# Saccharomyces cerevisiae PRO1 Glutamate 5-kinase

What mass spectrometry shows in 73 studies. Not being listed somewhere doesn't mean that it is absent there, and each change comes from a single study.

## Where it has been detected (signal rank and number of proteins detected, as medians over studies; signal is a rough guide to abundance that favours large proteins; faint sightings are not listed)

- cultured cells | #1000 of 3300 (70 studies, middle half 850 to 1300)
- colonies | #1400 of 2500 (1 study)

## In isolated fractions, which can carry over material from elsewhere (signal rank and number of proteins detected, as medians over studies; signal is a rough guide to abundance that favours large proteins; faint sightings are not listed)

- cultured cells, cytosol | #610 of 2600 (1 study)
- cultured cells, soluble fraction | #670 of 2700 (1 study)
- cultured cells, chromatin | #1100 of 4000 (1 study)

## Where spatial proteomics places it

- cytosol | yeast cells

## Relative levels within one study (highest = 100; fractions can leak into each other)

- fractions of cultured cells: cytosol 100, 3,000 g pellet 27, 1,000 g pellet 27, 24,000 g pellet 21, down to 78,000 g pellet 15

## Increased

- chromatin fraction of alpha-factor G1-arrested Saccharomyces cerevisiae cells | Zeocin vs untreated, in wild-type cells | 1.4-fold (n=3)
- clarified lysate of Saccharomyces cerevisiae BY4742 cells from log-phase culture | desiccated and rehydrated soluble fraction vs total lysate | 1.6-fold (n=3)

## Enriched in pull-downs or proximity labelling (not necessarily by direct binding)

- FTP affinity purifications from Saccharomyces cerevisiae cells | wild-type uS5-FTP pull-down vs FTP alone | quantified only in uS5 wild type (n=4)
- anti-FLAG pull-downs from Saccharomyces cerevisiae cells | FLAG-tagged Jlp2 pull-down vs HA-tagged Jlp2 control | 230-fold (n=4)